== LOC420860 Transmembrane protein 14C, Gallus gallus ==

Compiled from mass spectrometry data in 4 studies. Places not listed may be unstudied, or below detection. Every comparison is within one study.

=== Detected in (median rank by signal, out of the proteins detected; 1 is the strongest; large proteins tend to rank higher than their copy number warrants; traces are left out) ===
- liver | rank 1900 of 5300 (1 study)
- chondrogenic micromass culture | rank 3800 of 5900 (1 study)

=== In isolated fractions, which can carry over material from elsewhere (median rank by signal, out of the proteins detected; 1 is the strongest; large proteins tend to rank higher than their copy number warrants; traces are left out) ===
- pectoralis major muscle, sarcoplasmic reticulum | rank 320 of 1700 (1 study)

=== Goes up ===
- chondrogenic micromass cultures from chicken embryonic limb bud chondroprogenitor cells; day 15 vs day 1 of chondrogenic culture: 2.6-fold (n=3)
- chondrogenic micromass cultures from chicken embryonic limb bud chondroprogenitor cells; day 6 vs day 1 of chondrogenic culture: 2.2-fold (n=3)

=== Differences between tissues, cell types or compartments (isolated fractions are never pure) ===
- Gallus gallus embryo cells; migrasomes (collagen) vs cell body: 1.6-fold higher (n=3)
- Gallus gallus embryo cells; migrasomes (trypsin) vs cell body: 1.6-fold higher (n=2)